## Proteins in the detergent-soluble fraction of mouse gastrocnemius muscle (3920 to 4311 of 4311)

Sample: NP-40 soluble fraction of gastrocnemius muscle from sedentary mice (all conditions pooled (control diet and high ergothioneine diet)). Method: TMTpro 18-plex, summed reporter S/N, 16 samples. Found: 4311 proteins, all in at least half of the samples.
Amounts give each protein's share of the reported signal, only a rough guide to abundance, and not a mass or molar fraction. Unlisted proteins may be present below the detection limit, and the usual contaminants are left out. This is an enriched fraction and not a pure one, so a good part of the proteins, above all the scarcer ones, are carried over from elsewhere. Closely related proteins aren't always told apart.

rank	gene	amount (ppm)	known location
3920	Rbm26	15	
3921	Msto1	15	mitochondrion and cytoplasm
3922	Usp2	15	cytoplasm and perinuclear region
3923	Selenos	15	endoplasmic reticulum and cytoplasm
3924	Man2b1	15	lysosome
3925	Mterf2	15	mitochondrion
3926	Ttc33	15	
3927	Ccdc85b	15	nucleus and cytoplasm
3928	Nfix	15	nucleus
3929	Chmp1b2	15	cytoplasm and cytosol
3930	Pex16	15	peroxisome
3931	Tstd3	15	
3932	Exoc6	15	cytoplasm and perinuclear region
3933	Xpnpep2	15	cell membrane
3934	Esam	15	cell junction and adherens junction
3935	Caskin2	15	cytoplasm
3936	Ces1b	15	
3937	Tubb5	15	cytoplasm and cytoskeleton
3938	Nadsyn1	15	
3939	Tango6	14	membrane
3940	Wdr82	14	nucleus and chromosome
3941	Tarbp1	14	
3942	Nmd3	14	cytoplasm and nucleus
3943	Sh3gl1	14	cytoplasm and early endosome membrane
3944	Gatad2b	14	nucleus and chromosome
3945	Grwd1	14	nucleus and nucleolus
3946	Nptn	14	cell membrane and postsynaptic density
3947	Tmem126b	14	mitochondrion
3948	Mtg2	14	
3949	Mxra8	14	cell membrane and cell junction
3950	Itpr2	14	endoplasmic reticulum and cytoplasmic vesicle
3951	Nes	14	
3952	Cbl	14	cytoplasm and cell membrane
3953	Fermt3	14	cell projection and podosome
3954	Nagk	14	
3955	P18528	14	
3956	Cyb5b	14	mitochondrion
3957	Dnmbp	14	cytoplasm and Golgi
3958	Exosc2	14	cytoplasm and nucleus
3959	Cog8	14	Golgi
3960	Rae1	14	cytoplasm and nucleus
3961	Tie1	14	cell membrane
3962	Crnkl1	14	nucleus
3963	Col18a1	14	secreted and extracellular space
3964	Trafd1	14	
3965	Golgb1	14	
3966	Coa7	14	mitochondrion
3967	Pank1	14	nucleus and nucleolus
3968	Tut4	14	nucleus and cytoplasm
3969	Osbpl11	14	late endosome membrane and Golgi
3970	Saysd1	14	endoplasmic reticulum and cytoplasmic vesicle membrane
3971	Iws1	14	nucleus
3972	Trmt5	14	mitochondrion and nucleus
3973	Naa30	14	cytoplasm and nucleus
3974	Fbxo7	14	cytoplasm and nucleus
3975	Ccser2	14	cytoplasm and cytoskeleton
3976	Seh1l	13	chromosome and centromere
3977	Ext2	13	Golgi and endoplasmic reticulum
3978	Tnni1	13	
3979	Prpf39	13	nucleus
3980	Fxyd1	13	cell membrane and sarcolemma
3981	Slc25a19	13	mitochondrion
3982	Kdsr	13	endoplasmic reticulum
3983	Pcolce	13	secreted
3984	Rps6kc1	13	cytoplasm and membrane
3985	Trim47	13	cytoplasm and nucleus
3986	Trmt6	13	nucleus
3987	Nelfb	13	nucleus
3988	Pik3cb	13	cytoplasm and nucleus
3989	Tmem186	13	mitochondrion
3990	Bfar	13	endoplasmic reticulum
3991	Mlx	13	cytoplasm and nucleus
3992	Acvr1b	13	cell membrane
3993	Irgm2	13	cytoplasmic vesicle membrane and Golgi
3994	F13b	13	secreted
3995	Mettl1	13	nucleus
3996	Slc35b1	13	endoplasmic reticulum
3997	Rp2	13	cell membrane and cell projection
3998	Cherp	13	cytoplasm and perinuclear region
3999	Mrpl20	13	mitochondrion
4000	Timmdc1	13	mitochondrion
4001	S100a16	13	nucleus and nucleolus
4002	Ndc1	13	nucleus and nuclear pore complex
4003	Timm22	13	mitochondrion
4004	Smg9	13	
4005	Pabpn1	13	cytoplasm and nucleus
4006	Abat	12	mitochondrion
4007	Cog1	12	Golgi
4008	Apbb2	12	endoplasmic reticulum and Golgi
4009	Mogs	12	endoplasmic reticulum
4010	Mmaa	12	mitochondrion and cytoplasm
4011	Whamm	12	cytoplasm and endoplasmic reticulum
4012	Sgpp1	12	endoplasmic reticulum and cell membrane
4013	G3bp2	12	cytoplasm and stress granule
4014	Srr	12	
4015	Ecm2	12	secreted and extracellular space
4016	Pcna	12	nucleus
4017	Colgalt1	12	endoplasmic reticulum
4018	Ube3b	12	postsynaptic density
4019	Aldh1b1	12	mitochondrion
4020	Mtmr9	12	cytoplasm and cell projection
4021	Angptl2	12	secreted
4022	Dock6	12	cytoplasm and perinuclear region
4023	Dgka	12	cytoplasm and cytosol
4024	Tenm3	12	cell membrane and cell projection
4025	Cope	12	cytoplasm and Golgi
4026	Reep6	12	endoplasmic reticulum and cytoplasmic vesicle
4027	Aqr	12	nucleus and nucleoplasm
4028	Wdtc1	12	
4029	Frmd8	12	cytoplasm and cytosol
4030	Cpn1	12	secreted and extracellular space
4031	Mtrex	12	nucleus and nucleoplasm
4032	Cetn2	12	cytoplasm and cytoskeleton
4033	Nudt16l1	12	nucleus
4034	Q91WD4	12	
4035	Atg9a	12	preautophagosomal structure membrane and cytoplasmic vesicle
4036	Ythdc2	12	cytoplasm and perinuclear region
4037	Hspa14	12	cytoplasm and cytosol
4038	Comtd1	12	membrane
4039	Antxr2	12	membrane
4040	Rfx2	12	nucleus and cytoplasm
4041	Ppp6c	12	mitochondrion and cytoplasm
4042	Exosc9	12	cytoplasm and nucleus
4043	Traf2	11	cytoplasm
4044	Ctps2	11	
4045	P10404	11	virion membrane and cell membrane
4046	Hexd	11	cytoplasm and nucleus
4047	Gne	11	cytoplasm and cytosol
4048	Rgl2	11	
4049	Ctif	11	cytoplasm and perinuclear region
4050	Polr2l	11	nucleus and nucleolus
4051	Tpd52l1	11	
4052	Ctr9	11	nucleus
4053	Nudt13	11	mitochondrion
4054	Parp4	11	cytoplasm and nucleus
4055	Katnb1	11	cytoplasm and cytoskeleton
4056	Ctsh	11	lysosome
4057	Gtf2b	11	nucleus and chromosome
4058	Pars2	11	mitochondrion
4059	Ckmt1	11	mitochondrion
4060	Rdh13	11	mitochondrion
4061	Trim12c	11	
4062	Fam20b	11	Golgi
4063	Hps5	11	cytoplasm and cytosol
4064	Map3k5	11	cytoplasm and endoplasmic reticulum
4065	Ankrd44	11	
4066	Cybc1	11	endoplasmic reticulum
4067	Chchd6	11	mitochondrion
4068	Oard1	11	nucleus and nucleoplasm
4069	Ap4s1	11	Golgi
4070	Pnpo	11	
4071	Myct1	11	nucleus
4072	Brcc3	11	nucleus and cytoplasm
4073	Pafah2	11	cytoplasm and membrane
4074	Scamp3	11	membrane
4075	Usp40	11	
4076	Bod1l	11	chromosome
4077	Gpld1	11	
4078	Ubac2	11	endoplasmic reticulum
4079	Cybb	11	cell membrane
4080	Ifitm3	11	cell membrane and late endosome membrane
4081	Fen1	11	nucleus and nucleolus
4082	Slc8a3	11	cell membrane and perikaryon
4083	Poglut1	11	endoplasmic reticulum
4084	Nat1	11	cytoplasm
4085	Ppih	11	nucleus and cytoplasm
4086	Rtn1	11	
4087	Pals1	11	Golgi and cell membrane
4088	Kcmf1	10	cytoplasm and late endosome
4089	Tssc4	10	nucleus and cytoplasm
4090	Thada	10	
4091	Sorbs1	10	cell junction and adherens junction
4092	Cbx5	10	nucleus and chromosome
4093	Cttn	10	cytoplasm and cytoskeleton
4094	Wdfy3	10	nucleus and cytoplasm
4095	Clcn3	10	cytoplasmic vesicle and secretory vesicle membrane
4096	Ubap1	10	cytoplasm and cytosol
4097	Nsun7	10	
4098	Pdia5	10	endoplasmic reticulum
4099	Rab24	10	cytoplasm and cytosol
4100	Chrna1	10	postsynaptic cell membrane and cell membrane
4101	Rap2b	10	recycling endosome membrane
4102	Osbpl2	10	cytoplasm and cytosol
4103	Fv1	10	
4104	Gpn1	10	cytoplasm and nucleus
4105	Vps52	10	Golgi and endosome membrane
4106	Atp5c1	9.9	
4107	Cpne2	9.9	cytoplasm and nucleus
4108	Saal1	9.9	nucleus
4109	Stk3	9.8	cytoplasm and nucleus
4110	Nsmaf	9.8	
4111	Ptpn2	9.8	endoplasmic reticulum and nucleus
4112	Riok3	9.8	cytoplasm
4113	Dnal1	9.7	cytoplasm and cytoskeleton
4114	Islr	9.6	secreted
4115	Nt5e	9.6	cell membrane
4116	Synj1	9.6	cytoplasm and perinuclear region
4117	Hip1r	9.5	cytoplasm and perinuclear region
4118	L3hypdh	9.4	
4119	Taz	9.4	
4120	Casp3	9.3	cytoplasm
4121	Aldh18a1	9.3	mitochondrion
4122	Fubp3	9.3	
4123	Plgrkt	9.3	cell membrane
4124	Gm10358	9.3	
4125	Slc39a7	9.3	endoplasmic reticulum and Golgi
4126	Ybey	9.2	
4127	Trim26	9.2	cytoplasm and nucleus
4128	Ubl3	9.2	cell membrane
4129	Pnck	9.2	cytoplasm and nucleus
4130	Cnot11	9.1	cytoplasm and nucleus
4131	Sppl2a	9.1	late endosome membrane and lysosome
4132	Alox5	9.1	cytoplasm and nucleus
4133	Zc3h14	9.1	nucleus
4134	Mrps18b	9	mitochondrion
4135	St3gal5	9	Golgi
4136	Ephb4	9	cell membrane
4137	Npr2	9	cell membrane
4138	Fig4	9	endosome membrane
4139	Lama5	8.9	secreted and extracellular space
4140	Parp9	8.9	cytoplasm and cytosol
4141	Nubp2	8.9	nucleus and cytoplasm
4142	Dock11	8.9	
4143	Celf2	8.9	
4144	Shisa4	8.8	membrane
4145	Slc25a26	8.8	mitochondrion
4146	Dok1	8.8	cytoplasm and nucleus
4147	Unc45a	8.8	cytoplasm and perinuclear region
4148	Rbm12	8.7	nucleus
4149	Ndufaf6	8.7	mitochondrion
4150	Tnfaip2	8.6	
4151	Kng2	8.6	
4152	Fnbp1	8.6	cytoplasm and cytoskeleton
4153	Efhd2	8.6	
4154	Gmfg	8.5	
4155	Crybg3	8.5	
4156	Psd3	8.4	cell membrane and cell projection
4157	Tmem120b	8.4	nucleus
4158	Myo1e	8.3	cytoplasm and cell junction
4159	Nup58	8.3	nucleus and nuclear pore complex
4160	H2-Q10	8.3	membrane
4161	Gpat3	8.3	endoplasmic reticulum
4162	Tomm40l	8.3	mitochondrion
4163	Extl3	8.3	endoplasmic reticulum and Golgi
4164	Q8C3W1	8.3	cytoplasm
4165	Cdc5l	8.2	nucleus and cytoplasm
4166	Nedd8	8.2	nucleus
4167	Dmpk	8.2	sarcoplasmic reticulum membrane and cell membrane
4168	Hmgcs2	8.1	mitochondrion
4169	Arhgef15	8.1	cell projection and dendrite
4170	Rbl2	8	nucleus
4171	Gga2	7.9	Golgi and endosome membrane
4172	Stx2	7.9	membrane
4173	Gcc2	7.9	cytoplasm and Golgi
4174	Tmem222	7.9	membrane and cell projection
4175	Sugp1	7.8	nucleus
4176	Pacs2	7.8	endoplasmic reticulum and mitochondrion
4177	Dennd1a	7.8	cytoplasmic vesicle and clathrin-coated vesicle membrane
4178	Ggact	7.7	
4179	Plxdc2	7.7	membrane
4180	Raver1	7.7	nucleus and cytoplasm
4181	Q8C5K5	7.7	
4182	Thoc5	7.7	nucleus and cytoplasm
4183	Nup98	7.6	nucleus and nuclear pore complex
4184	Tgfb1i1	7.6	cell junction and focal adhesion
4185	P4ha2	7.6	endoplasmic reticulum
4186	Ranbp6	7.5	cytoplasm and nucleus
4187	Eif1ax	7.5	cytoplasm
4188	Plscr4	7.5	cell membrane and nucleus
4189	Ddx19b	7.4	
4190	Icmt	7.4	endoplasmic reticulum
4191	Ppfia1	7.4	
4192	Araf	7.4	
4193	Fn1	7.3	secreted and extracellular space
4194	Tnfaip8	7.3	cytoplasm
4195	Syne3	7.2	nucleus and rough endoplasmic reticulum
4196	Psme3ip1	7.2	nucleus
4197	Ubr5	7.2	nucleus and cytoplasm
4198	Rab27a	7.1	membrane and melanosome
4199	Plod1	7.1	rough endoplasmic reticulum membrane
4200	Slc7a2	7.1	cell membrane
4201	Gtpbp10	7	nucleus and nucleolus
4202	Ptgr1	7	cytoplasm
4203	Vtn	6.9	secreted and extracellular space
4204	Ndufa4l2	6.8	
4205	Gsdmd	6.8	cytoplasm and cytosol
4206	Slc25a22	6.8	mitochondrion
4207	Dnajc1	6.7	endoplasmic reticulum and nucleus
4208	Prkab1	6.7	
4209	Hdac4	6.7	nucleus and cytoplasm
4210	Nbdy	6.7	
4211	Gemin5	6.7	nucleus and nucleoplasm
4212	Pdzd8	6.6	endoplasmic reticulum
4213	Zbtb20	6.6	nucleus
4214	Exosc4	6.6	cytoplasm and nucleus
4215	Stau1	6.6	
4216	Atp9b	6.6	Golgi
4217	Gk	6.5	mitochondrion and nucleus
4218	Nek3	6.5	cytoplasm and cell projection
4219	Ehhadh	6.5	peroxisome
4220	Pikfyve	6.4	endosome membrane and early endosome membrane
4221	Nbr1	6.4	cytoplasm and cytoplasmic vesicle
4222	Csk	6.4	cytoplasm and cell membrane
4223	Ptma	6.4	nucleus
4224	Adcy6	6.4	cell membrane and cell projection
4225	Irf3	6.3	cytoplasm and nucleus
4226	Gatm	6.2	mitochondrion
4227	Clip2	6.2	cytoplasm and cytoskeleton
4228	Epg5	6	cytoplasm and perinuclear region
4229	Rabif	6	
4230	Fgd5	6	
4231	Zc3h7b	6	
4232	Mrpl52	6	mitochondrion
4233	Pisd	6	mitochondrion and cytoplasm
4234	Mios	6	lysosome
4235	Hdac8	5.9	nucleus and chromosome
4236	Sorl1	5.9	Golgi and endosome membrane
4237	Timm10b	5.9	mitochondrion
4238	Aldh1a3	5.9	cytoplasm
4239	Itfg1	5.9	secreted and membrane
4240	Ncf2	5.8	cytoplasm
4241	Pi4kb	5.8	endomembrane system and mitochondrion
4242	Plod3	5.7	rough endoplasmic reticulum and endoplasmic reticulum
4243	Spryd7	5.7	
4244	Plg	5.7	secreted
4245	Hdac10	5.6	cytoplasm and nucleus
4246	Rnps1	5.6	nucleus and cytoplasm
4247	Thoc2	5.5	nucleus and cytoplasm
4248	Gcsh	5.3	mitochondrion
4249	Ctnna2	5.3	cell membrane and cytoplasm
4250	Eif4enif1	5.2	cytoplasm and nucleus
4251	Ddo	5.1	peroxisome and cytoplasm
4252	Drp2	5.1	postsynaptic density and cell projection
4253	Xrcc5	5	nucleus and nucleolus
4254	Polr2h	5	nucleus and nucleolus
4255	Vipas39	4.9	cytoplasm and cytoplasmic vesicle
4256	Ric1	4.9	cytoplasm and cytosol
4257	Slc29a1	4.9	basolateral cell membrane and apical cell membrane
4258	Cdc23	4.9	
4259	Hmcn2	4.8	secreted and extracellular space
4260	Fbxo4	4.8	cytoplasm
4261	Ttc13	4.7	
4262	Ambp	4.7	secreted and endoplasmic reticulum
4263	Spin1	4.6	nucleus and cytoplasm
4264	Wapl	4.6	nucleus and chromosome
4265	Nup43	4.6	chromosome and centromere
4266	Ankle2	4.6	endoplasmic reticulum
4267	P01786	4.5	
4268	Tubb4a	4.4	cytoplasm and cytoskeleton
4269	Gfpt1	4.3	
4270	Tbc1d25	4.3	cytoplasm and cytoplasmic vesicle
4271	Commd4	4.3	cytoplasm and nucleus
4272	Phactr4	4.1	cytoplasm and cell projection
4273	Gtf2e1	4.1	nucleus
4274	Cyp2j6	4.1	endoplasmic reticulum and microsome membrane
4275	Ckap5	4.1	cytoplasm and cytoskeleton
4276	Pla2g4e	4	cytoplasm and cytosol
4277	Ppfia2	4	cytoplasm and cell surface
4278	Rbm45	4	cytoplasm and nucleus
4279	Inpp5d	4	cytoplasm and cell membrane
4280	Trerf1	3.9	nucleus
4281	Slc25a29	3.9	mitochondrion
4282	Fcgr2	3.9	cell membrane and cytoplasm
4283	Klhdc4	3.8	
4284	Klhl9	3.8	
4285	Capn7	3.8	nucleus
4286	Arhgap10	3.8	cytoplasm and perinuclear region
4287	Jmjd7	3.8	nucleus and cytoplasm
4288	Lrrc14	3.5	cytoplasm
4289	Zc3h12a	3.4	nucleus and cytoplasm
4290	Ddx42	3.4	cytoplasm and nucleus
4291	Nudt5	3.4	nucleus
4292	Cilp2	3.4	secreted and extracellular space
4293	Dnajc30	3.4	mitochondrion
4294	Lyst	3.4	cytoplasm
4295	Ryr2	3.3	sarcoplasmic reticulum membrane
4296	Tnrc6b	3.2	cytoplasm and p-body
4297	Pcid2	3.2	cytoplasm and nucleus
4298	Trim65	3.2	cytoplasm
4299	Diablo	3.2	mitochondrion and cytoplasm
4300	Slc25a27	2.9	mitochondrion and cell projection
4301	Mtrf1l	2.8	mitochondrion
4302	Mmrn2	2.6	secreted and extracellular space
4303	Cdc27	2.6	nucleus and cytoplasm
4304	Plcb4	2.6	
4305	Numb	2.5	cell membrane and endosome membrane
4306	Orai1	2.5	cell membrane and basolateral cell membrane
4307	Podn	2.5	secreted and extracellular space
4308	Notch2	2.3	cell membrane and nucleus
4309	9530053A07Rik	2.3	
4310	Mtfmt	2.3	mitochondrion
4311	Igfals	2.3	secreted and extracellular space